== Schizosaccharomyces pombe Uncharacterized oxidoreductase C2F3.05c (SPAC2F3.05c) ==

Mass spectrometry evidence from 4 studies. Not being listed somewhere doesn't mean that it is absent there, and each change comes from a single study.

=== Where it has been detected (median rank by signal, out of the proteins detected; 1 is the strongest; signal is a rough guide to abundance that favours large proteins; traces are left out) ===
cultured cells  no. 1700 of 3000 (2 studies, 1000 to 2400)

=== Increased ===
phosphate-free medium for 4 h vs before starvation — Schizosaccharomyces pombe whole-cell lysates — 2.9x
phosphate-free medium for 8 h vs before starvation — Schizosaccharomyces pombe whole-cell lysates — 5x
phosphate-free medium for 12 h vs before starvation — Schizosaccharomyces pombe whole-cell lysates — 5.5x
phosphate-free medium for 24 h vs before starvation — Schizosaccharomyces pombe whole-cell lysates — 6.4x
phosphate starvation for 12 h vs phosphate-replete medium — culture medium of Schizosaccharomyces pombe cells grown in defined synthetic medium for 12 h — 7.8x (n=3)